## Equus caballus RAP1GDS1, Rap1 GTPase-GDP dissociation stimulator 1 [ENSECAP00000018715]

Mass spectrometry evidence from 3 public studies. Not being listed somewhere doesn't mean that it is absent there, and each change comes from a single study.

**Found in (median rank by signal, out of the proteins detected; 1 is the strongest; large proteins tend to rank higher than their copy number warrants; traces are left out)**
- myofibroblasts [no. 940 of 3200 (1 study)]
- right atrium [no. 2700 of 4800 (1 study)]
- common digital extensor tendon [no. 2500 of 3800 (1 study)]
- superficial digital flexor tendon [no. 2800 of 4600 (1 study)]
- deep digital flexor tendon [no. 2700 of 3900 (1 study)]
- left atrium [no. 3100 of 4500 (1 study)]
- right ventricle [no. 3200 of 4600 (1 study)]